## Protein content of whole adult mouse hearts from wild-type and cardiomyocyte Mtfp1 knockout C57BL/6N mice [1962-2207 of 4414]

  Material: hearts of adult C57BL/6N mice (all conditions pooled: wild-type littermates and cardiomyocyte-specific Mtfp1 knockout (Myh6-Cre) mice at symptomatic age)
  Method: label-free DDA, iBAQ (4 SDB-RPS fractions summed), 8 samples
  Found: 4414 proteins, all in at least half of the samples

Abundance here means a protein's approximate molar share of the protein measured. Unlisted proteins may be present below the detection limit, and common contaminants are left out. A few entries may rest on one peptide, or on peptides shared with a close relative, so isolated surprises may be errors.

Serping1 (Plasma protease C1 inhibitor): 9.5 ppm; Ddx3x/D1Pas1 (ATP-dependent RNA helicase DDX3X): 9.4 ppm; Pcyt1a (Choline-phosphate cytidylyltransferase A): 9.4 ppm; Selenof (Selenoprotein F): 9.4 ppm; Nt5c2 (Cytosolic purine 5'-nucleotidase): 9.4 ppm; Steap4 (Metalloreductase STEAP4): 9.4 ppm; Stk24 (Serine/threonine-protein kinase 24): 9.4 ppm; Tmem177 (Transmembrane protein 177): 9.3 ppm; Acacb (Acetyl-CoA carboxylase 2): 9.3 ppm; Dazap1 (DAZ-associated protein 1): 9.3 ppm; Dtymk (Thymidylate kinase): 9.3 ppm; Nono (Non-POU domain-containing octamer-binding protein): 9.3 ppm; Aars1 (Alanine--tRNA ligase, cytoplasmic): 9.3 ppm; Smap (Small acidic protein): 9.3 ppm; Utrn (Utrophin): 9.3 ppm.
Mrpl33 (Large ribosomal subunit protein bL33m): 9.3 ppm; Mpp1 (55 kDa erythrocyte membrane protein): 9.2 ppm; Hnrnpa1 (Heterogeneous nuclear ribonucleoprotein A1): 9.2 ppm; Napg (Gamma-soluble NSF attachment protein): 9.2 ppm; Gna11 (Guanine nucleotide-binding protein subunit alpha-11): 9.2 ppm; Ears2 (Nondiscriminating glutamyl-tRNA synthetase EARS2, mitochondrial): 9.2 ppm; Ube2r2 (Ubiquitin-conjugating enzyme E2 R2): 9.1 ppm; Bnip1 (Vesicle transport protein SEC20): 9.1 ppm; Ybx3 (Y-box-binding protein 3): 9.1 ppm; Iars1 (Isoleucine--tRNA ligase, cytoplasmic): 9.1 ppm; Inpp1 (Inositol polyphosphate 1-phosphatase): 9.1 ppm; Tars2 (Threonine--tRNA ligase, mitochondrial): 9.1 ppm; Ifi211 (Interferon-activable protein 211): 9.1 ppm; Klkb1 (Plasma kallikrein): 9.1 ppm; Fcer1g (High affinity immunoglobulin epsilon receptor subunit gamma): 9 ppm.
Mylk3 (Myosin light chain kinase 3): 9 ppm; Cfi (Complement factor I): 9 ppm; Mrpl57 (Large ribosomal subunit protein mL63): 9 ppm; Mrps28 (Small ribosomal subunit protein bS1m): 9 ppm; Afg2a/Katnal2 (ATPase family gene 2 protein homolog A): 9 ppm; Mtch1 (Mitochondrial carrier homolog 1): 8.9 ppm; Mmgt1 (ER membrane protein complex subunit 5): 8.9 ppm; Actl6a (Actin-like protein 6A): 8.9 ppm; Pepd (Xaa-Pro dipeptidase): 8.9 ppm; Wdr77 (Methylosome protein WDR77): 8.9 ppm; Erlin2 (Erlin-2): 8.9 ppm; Sh3glb2 (Endophilin-B2): 8.9 ppm; Ccdc47 (PAT complex subunit CCDC47): 8.9 ppm; Nsf (Vesicle-fusing ATPase): 8.8 ppm; Hp1bp3 (Heterochromatin protein 1-binding protein 3): 8.8 ppm.
Eif4ebp2 (Eukaryotic translation initiation factor 4E-binding protein 2): 8.8 ppm; Lsmem1 (Leucine-rich single-pass membrane protein 1): 8.8 ppm; Ndrg1 (Protein NDRG1): 8.7 ppm; Cmpk2 (UMP-CMP kinase 2, mitochondrial): 8.7 ppm; RtcA (RNA 3'-terminal phosphate cyclase): 8.7 ppm; Mrpl55 (Large ribosomal subunit protein mL55): 8.7 ppm; Gss (Glutathione synthetase): 8.7 ppm; Ufd1 (Ubiquitin recognition factor in ER-associated degradation protein 1): 8.7 ppm; Actg1 (Actin, cytoplasmic 2): 8.7 ppm; Q9CWB7 (Glutaredoxin-like protein C5orf63 homolog): 8.7 ppm; Nenf (Neudesin): 8.7 ppm; Khsrp (Far upstream element-binding protein 2): 8.6 ppm; Galk1 (Galactokinase): 8.6 ppm; Hnrnpf (Heterogeneous nuclear ribonucleoprotein F): 8.6 ppm; Sec24c (SEC24 homolog C, COPII coat complex component): 8.6 ppm.
C8b (Complement component C8 beta chain): 8.6 ppm; Itsn1 (Intersectin-1): 8.5 ppm; Ptgds (Prostaglandin-H2 D-isomerase): 8.5 ppm; Mrpl16 (Large ribosomal subunit protein uL16m): 8.5 ppm; Cdk5 (Cyclin-dependent kinase 5): 8.5 ppm; Igkv6-23 (Immunoglobulin kappa variable 6-23): 8.5 ppm; Ythdf3 (YTH domain-containing family protein 3): 8.4 ppm; Prkcsh (Glucosidase 2 subunit beta): 8.4 ppm; Snx6 (Sorting nexin-6): 8.4 ppm; Mrps18a (Large ribosomal subunit protein mL66): 8.4 ppm; Stk39 (STE20/SPS1-related proline-alanine-rich protein kinase): 8.4 ppm; Lin7c (Protein lin-7 homolog C): 8.4 ppm; Eif6 (Eukaryotic translation initiation factor 6): 8.4 ppm; Txndc12 (Thioredoxin domain-containing protein 12): 8.4 ppm; Dctn4 (Dynactin subunit 4): 8.4 ppm.
Surf4 (Surfeit locus protein 4): 8.3 ppm; Bnip3 (BCL2/adenovirus E1B 19 kDa protein-interacting protein 3): 8.3 ppm; Pisd (Phosphatidylserine decarboxylase proenzyme, mitochondrial): 8.3 ppm; Tmbim6 (Bax inhibitor 1): 8.3 ppm; Limch1 (LIM and calponin homology domains-containing protein 1): 8.3 ppm; Hnrnpu (Heterogeneous nuclear ribonucleoprotein U): 8.3 ppm; Klc1 (Kinesin light chain 1): 8.3 ppm; Rptor (Regulatory-associated protein of mTOR): 8.3 ppm; Tmem186 (Transmembrane protein 186): 8.3 ppm; Enoph1 (Enolase-phosphatase E1): 8.3 ppm; Lsm6 (U6 snRNA-associated Sm-like protein LSm6): 8.3 ppm; Pank4 (4'-phosphopantetheine phosphatase): 8.2 ppm; Brcc3 (Lys-63-specific deubiquitinase BRCC36): 8.2 ppm; Pgrmc1 (Membrane-associated progesterone receptor component 1): 8.2 ppm; Rer1 (Protein RER1): 8.2 ppm.
Clptm1 (Putative lipid scramblase CLPTM1): 8.2 ppm; Mrps25 (Small ribosomal subunit protein mS25): 8.2 ppm; Ccdc127 (Coiled-coil domain-containing protein 127): 8.1 ppm; Cox15 (Heme A synthase COX15): 8.1 ppm; Trim28 (Transcription intermediary factor 1-beta): 8.1 ppm; Eif5b (Eukaryotic translation initiation factor 5B): 8.1 ppm; Map1lc3a (Microtubule-associated protein 1 light chain 3 alpha): 8.1 ppm; Naa10 (N-alpha-acetyltransferase 10): 8.1 ppm; Prelp (Prolargin): 8.1 ppm; Emc7 (Endoplasmic reticulum membrane protein complex subunit 7): 8.1 ppm; Creg1 (Protein CREG1): 8 ppm; Ap1m1 (AP-1 complex subunit mu-1): 8 ppm; Xpo1 (Exportin-1): 8 ppm; C4b (Complement C4-B): 8 ppm; Ncln (BOS complex subunit NCLN): 8 ppm.
Flot1 (Flotillin-1): 8 ppm; Brox (BRO1 domain-containing protein BROX): 8 ppm; H2-D1 (H-2 class I histocompatibility antigen, D-B alpha chain): 8 ppm; Srp54 (Signal recognition particle subunit SRP54): 8 ppm; Carnmt1 (Carnosine N-methyltransferase): 8 ppm; Vta1 (Vacuolar protein sorting-associated protein VTA1 homolog): 8 ppm; Psmg1 (Proteasome assembly chaperone 1): 8 ppm; Iqgap1 (Ras GTPase-activating-like protein IQGAP1): 7.9 ppm; Sars2 (Serine--tRNA ligase, mitochondrial): 7.9 ppm; Ddx6 (Probable ATP-dependent RNA helicase DDX6): 7.9 ppm; Tsr2 (Pre-rRNA-processing protein TSR2 homolog): 7.9 ppm; Scamp3 (Secretory carrier-associated membrane protein 3): 7.9 ppm; Tln2 (Talin-2): 7.9 ppm; Septin9 (Septin-9): 7.9 ppm; Sumo1 (Small ubiquitin-related modifier 1): 7.9 ppm.
Khdrbs1 (KH domain-containing, RNA-binding, signal transduction-associated protein 1): 7.8 ppm; Vps37c (Vacuolar protein sorting-associated protein 37C): 7.8 ppm; Hdhd3 (Haloacid dehalogenase-like hydrolase domain-containing protein 3): 7.8 ppm; Mcrip2 (MAPK regulated corepressor interacting protein 2): 7.8 ppm; Luc7l2 (Putative RNA-binding protein Luc7-like 2): 7.8 ppm; Eif3g (Eukaryotic translation initiation factor 3 subunit G): 7.8 ppm; Cul1 (Cullin-1): 7.8 ppm; Ebp (3-beta-hydroxysteroid-Delta(8),Delta(7)-isomerase): 7.8 ppm; Cdc34 (Ubiquitin-conjugating enzyme E2 R1): 7.7 ppm; Prob1 (Proline rich basic protein 1): 7.7 ppm; Atp1a4 (Sodium/potassium-transporting ATPase subunit alpha-4): 7.7 ppm; Smpd2 (Sphingomyelin phosphodiesterase 2): 7.7 ppm; Clasp1 (CLIP-associating protein 1): 7.7 ppm; Myot (Myotilin): 7.7 ppm; Cdnf (Cerebral dopamine neurotrophic factor): 7.7 ppm.
Fmo1 (Flavin-containing monooxygenase 1): 7.7 ppm; Mup20 (Major urinary protein 20): 7.7 ppm; Commd3 (COMM domain-containing protein 3): 7.7 ppm; Mob1a/Mob1b (MOB kinase activator 1A): 7.7 ppm; Lhpp (Phospholysine phosphohistidine inorganic pyrophosphate phosphatase): 7.7 ppm; Lipt1 (Lipoyl amidotransferase LIPT1, mitochondrial): 7.6 ppm; Tars1 (Threonine--tRNA ligase 1, cytoplasmic): 7.6 ppm; Ado (2-aminoethanethiol dioxygenase): 7.6 ppm; Uba2 (SUMO-activating enzyme subunit 2): 7.6 ppm; Vps4a (Vacuolar protein sorting-associated protein 4A): 7.6 ppm; Ppm1f (Protein phosphatase 1F): 7.6 ppm; Map2k2 (Dual specificity mitogen-activated protein kinase kinase 2): 7.6 ppm; Basp1 (Brain acid soluble protein 1): 7.6 ppm; Cul2 (Cullin-2): 7.6 ppm; Gpcpd1 (Glycerophosphocholine phosphodiesterase GPCPD1): 7.6 ppm.
Igkv12-46 (Immunoglobulin kappa variable 12-46): 7.5 ppm; Acot1 (Acyl-coenzyme A thioesterase 1): 7.5 ppm; Impdh2 (Inosine-5'-monophosphate dehydrogenase 2): 7.5 ppm; Fnta (Protein farnesyltransferase/geranylgeranyltransferase type-1 subunit alpha): 7.5 ppm; Pter (N-acetyltaurine hydrolase): 7.5 ppm; Metap1 (Methionine aminopeptidase 1): 7.5 ppm; Nt5c1a (Cytosolic 5'-nucleotidase 1A): 7.5 ppm; Tars3 (Threonine--tRNA ligase 2, cytoplasmic): 7.5 ppm; Bag6 (Large proline-rich protein BAG6): 7.5 ppm; Uros (Uroporphyrinogen-III synthase): 7.5 ppm; Nt5c (5'(3')-deoxyribonucleotidase, cytosolic type): 7.4 ppm; Fyco1 (FYVE and coiled-coil domain-containing protein 1): 7.4 ppm; Nans (N-acetylneuraminate-9-phosphate synthase): 7.4 ppm; Sdsl (Serine dehydratase-like): 7.4 ppm; Emc8 (ER membrane protein complex subunit 8): 7.4 ppm.
Gcat (2-amino-3-ketobutyrate coenzyme A ligase, mitochondrial): 7.4 ppm; Hyou1 (Hypoxia up-regulated protein 1): 7.4 ppm; Ecpas (Proteasome adapter and scaffold protein ECM29): 7.4 ppm; Asah1 (Acid ceramidase): 7.4 ppm; Snf8 (Vacuolar-sorting protein SNF8): 7.3 ppm; Ctsa (Lysosomal protective protein): 7.3 ppm; Septin8 (Septin-8): 7.3 ppm; Hbb-bh1/Hbb-bh0 (Hemoglobin subunit beta-H1): 7.3 ppm; Serpina1a (Alpha-1-antitrypsin 1-1): 7.3 ppm; Thop1 (Thimet oligopeptidase): 7.3 ppm; Coro1b (Coronin-1B): 7.3 ppm; Usp9x (Ubiquitin carboxyl-terminal hydrolase 9X): 7.3 ppm; Nif3l1 (NIF3-like protein 1): 7.3 ppm; Fubp1 (Far upstream element-binding protein 1): 7.3 ppm; Epb41 (Protein 4.1): 7.3 ppm.
Slc25a51 (Mitochondrial nicotinamide adenine dinucleotide transporter SLC25A51): 7.3 ppm; Cpt1a (Carnitine O-palmitoyltransferase 1, liver isoform): 7.3 ppm; Gatb (Glutamyl-tRNA(Gln) amidotransferase subunit B, mitochondrial): 7.3 ppm; Ruvbl1 (RuvB-like 1): 7.2 ppm; Lancl2 (LanC-like protein 2): 7.2 ppm; Usp15 (Ubiquitin carboxyl-terminal hydrolase 15): 7.2 ppm; Arhgap1 (Rho GTPase-activating protein 1): 7.2 ppm; Abraxas2 (BRISC complex subunit Abraxas 2): 7.2 ppm; Gnpat (Dihydroxyacetone phosphate acyltransferase): 7.2 ppm; Fdps (Farnesyl pyrophosphate synthase): 7.2 ppm; Tmem223 (Transmembrane protein 223): 7.2 ppm; Rab11fip5 (Rab11 family-interacting protein 5): 7.1 ppm; Ist1 (IST1 homolog): 7.1 ppm; Faf1 (FAS-associated factor 1): 7.1 ppm; Mfn2 (Mitofusin-2): 7.1 ppm.
Parl (Presenilin-associated rhomboid-like protein, mitochondrial): 7.1 ppm; Mrpl2 (Large ribosomal subunit protein uL2m): 7.1 ppm; Impa2 (Inositol monophosphatase 2): 7.1 ppm; Lsm2 (U6 snRNA-associated Sm-like protein LSm2): 7.1 ppm; Wfs1 (Wolframin): 7.1 ppm; Ncam1 (Neural cell adhesion molecule 1): 7.1 ppm; Irgm1 (Immunity-related GTPase family M protein 1): 7.1 ppm; Hnrnpul1 (Heterogeneous nuclear ribonucleoprotein U-like protein 1): 7 ppm; Camk2a (Calcium/calmodulin-dependent protein kinase type II subunit alpha): 7 ppm; Aga (N(4)-(beta-N-acetylglucosaminyl)-L-asparaginase): 7 ppm; Sh3kbp1 (SH3 domain-containing kinase-binding protein 1): 7 ppm; Lars1 (Leucine--tRNA ligase, cytoplasmic): 7 ppm; Kras (GTPase KRas): 7 ppm; Coro1a (Coronin-1A): 7 ppm; Ddx5 (Probable ATP-dependent RNA helicase DDX5): 7 ppm.
Nomo1 (BOS complex subunit NOMO1): 7 ppm; Icam2 (Intercellular adhesion molecule 2): 7 ppm; Nek7 (Serine/threonine-protein kinase Nek7): 7 ppm; Abcf2 (ATP-binding cassette sub-family F member 2): 7 ppm; Cyrib (CYFIP-related Rac1 interactor B): 7 ppm; Eef1akmt1 (EEF1A lysine methyltransferase 1): 6.9 ppm; Vps36 (Vacuolar protein-sorting-associated protein 36): 6.9 ppm; Pts (6-pyruvoyl tetrahydrobiopterin synthase): 6.9 ppm; Tspo (Translocator protein): 6.9 ppm; Vps28 (Vacuolar protein sorting-associated protein 28 homolog): 6.9 ppm; Dnaja1 (DnaJ homolog subfamily A member 1): 6.9 ppm; Itga1 (Integrin alpha-1): 6.9 ppm; Acly (ATP-citrate synthase): 6.9 ppm; Pfkfb2 (6-phosphofructo-2-kinase/fructose-2,6-bisphosphatase 2): 6.8 ppm; Galk2 (N-acetylgalactosamine kinase): 6.8 ppm.
Ubxn4 (UBX domain-containing protein 4): 6.8 ppm; Ewsr1 (RNA-binding protein EWS): 6.8 ppm; Pacs1 (Phosphofurin acidic cluster sorting protein 1): 6.8 ppm; Srsf1 (Serine/arginine-rich splicing factor 1): 6.8 ppm; Uba5 (Ubiquitin-like modifier-activating enzyme 5): 6.8 ppm; Aoc3 (Amine oxidase [copper-containing] 3): 6.8 ppm; Cfd (Complement factor D): 6.7 ppm; Actn1 (Alpha-actinin-1): 6.7 ppm; Ssb (Lupus La protein homolog): 6.7 ppm; Ogn (Mimecan): 6.7 ppm; Nudt19 (Acyl-coenzyme A diphosphatase NUDT19): 6.7 ppm; Myo18a (Unconventional myosin-XVIIIa): 6.7 ppm; Appl1 (DCC-interacting protein 13-alpha): 6.7 ppm; Eef1e1 (Eukaryotic translation elongation factor 1 epsilon-1): 6.7 ppm; Slc25a35 (Solute carrier family 25 member 35): 6.7 ppm.
Lrrc47 (Leucine-rich repeat-containing protein 47): 6.6 ppm; Nudt9 (ADP-ribose pyrophosphatase, mitochondrial): 6.6 ppm; Dhrs7b (Dehydrogenase/reductase SDR family member 7B): 6.6 ppm; Mrpl45 (Large ribosomal subunit protein mL45): 6.6 ppm; Lbr (Delta(14)-sterol reductase LBR): 6.6 ppm; H6pd (GDH/6PGL endoplasmic bifunctional protein): 6.6 ppm.